## rp2 (Protein XRP2) in Danio rerio

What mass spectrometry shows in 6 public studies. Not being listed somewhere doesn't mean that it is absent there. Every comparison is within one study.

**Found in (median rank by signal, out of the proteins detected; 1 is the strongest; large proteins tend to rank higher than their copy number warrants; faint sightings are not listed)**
• retina: no. 830 of 1300 (1 study)
• eye: no. 1600 of 2700 (1 study)
• larval trunk: no. 2500 of 5700 (1 study)
• sperm: no. 2700 of 4700 (1 study)
• larva: no. 3200 of 6000 (1 study)
• atrium: no. 3400 of 5300 (1 study)